# Hemagglutinin/adhesin cwpV (cwpV), Clostridioides difficile [Q188W0]

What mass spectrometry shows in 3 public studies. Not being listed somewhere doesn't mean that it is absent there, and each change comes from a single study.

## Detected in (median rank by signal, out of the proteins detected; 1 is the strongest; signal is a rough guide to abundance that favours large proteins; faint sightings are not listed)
- cultured cells: rank 480 of 1500 (2 studies, 390 to 570)

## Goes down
- Clostridioides difficile 630 grown anaerobically in mGAM medium; co-culture with Agathobacter rectalis vs mono-culture: 15-fold (n=4)
- spores of Clostridioides difficile 630 vs vegetative cells of Clostridioides difficile 630 grown in culture; spores vs vegetative cells: 13-fold (n=3)